4-Guanidinobutyric acid

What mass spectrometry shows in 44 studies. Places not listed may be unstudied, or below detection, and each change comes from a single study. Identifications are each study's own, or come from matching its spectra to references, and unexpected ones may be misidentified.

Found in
liver (Mus musculus) [6 studies]
gastrocnemius muscle (Mus musculus) [4 studies]
blood plasma (Mus musculus) [3 studies]
blood serum (Homo sapiens) [2 studies]
blood serum (Mus musculus) [2 studies]
heart (Mus musculus) [2 studies]
hippocampus (Mus musculus) [2 studies]
whole body (Apis mellifera) [1 study]
whole animal (Caenorhabditis elegans) [1 study]
mother bulb (Corydalis yanhusuo) [1 study]
son bulb (Corydalis yanhusuo) [1 study]
fruit (Eriobotrya japonica) [1 study]
latex (Hevea brasiliensis) [1 study]
feces (Homo sapiens with microbial community) [1 study]
jejunum lumen (Homo sapiens) [1 study]
neutrophils (Homo sapiens) [1 study]
skin-derived cells (Homo sapiens) [1 study]
urine (Homo sapiens) [1 study]
T cells (Homo sapiens) [1 study]
IMR-90 cells (Homo sapiens) [1 study]
blood plasma (Homo sapiens) [1 study]
liver (Macaca fascicularis) [1 study]
hepatic portal vein serum (Macaca fascicularis) [1 study]
brain (Mesocricetus auratus) [1 study]
brain (Mus musculus) [1 study]
tumor-infiltrating neutrophils (Mus musculus) [1 study]
cecal contents (Mus musculus) [1 study]
cecal contents (Mus musculus with Eggerthella lenta) [1 study]
large intestine contents (Mus musculus) [1 study]
large intestine contents (Mus musculus with Eggerthella lenta) [1 study]
small intestine contents (Mus musculus) [1 study]
small intestine contents (Mus musculus with Eggerthella lenta) [1 study]
cortex (Mus musculus) [1 study]
kidney (Mus musculus) [1 study]
white adipose tissue (Mus musculus) [1 study]
amygdala (Mus musculus) [1 study]
cultured cells (Porphyromonas gingivalis) [1 study]
cerebrospinal fluid (Rattus norvegicus) [1 study]
cultured cells (Salmonella enterica subsp. enterica serovar Typhimurium) [1 study]
small intestine lumen (microbial community with Homo sapiens) [1 study]
stool (microbial community with Homo sapiens) [1 study]

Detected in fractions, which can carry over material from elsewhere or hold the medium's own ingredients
egg, polar extract (Apis mellifera) [1 study]

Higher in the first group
tuberculosis patients vs healthy controls — serum of adult humans — 2.7x (n=18)
intermittent fasting vs ad libitum feeding, in wild-type mice — liver of adult mice — 5.7x (n=4)
fasting for 4 hours vs fed ad libitum — whole Caenorhabditis elegans worms — 1.6x (n=3)

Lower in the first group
curcumin vs untreated, 24 h anaerobic growth in TSB — Porphyromonas gingivalis ATCC 33277 cells grown in TSB — 1.7x (n=3)
7 days hindlimb immobilization vs control — gastrocnemius muscle of 11-week-old male C57BL/6J mice — 2.3x (n=4)
48 h fasting vs control — gastrocnemius muscle of 4-month-old male C57BL/6J mice — 1.8x (n=4)

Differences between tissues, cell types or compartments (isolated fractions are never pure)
cerebellum vs cerebral cortex, both 16 weeks old — Mus musculus — 2.2x higher (n=16)
cerebellum vs cerebral cortex — brain regions of 92-week-old wild-type C57BL/6N mice — 1.5x higher (n=16)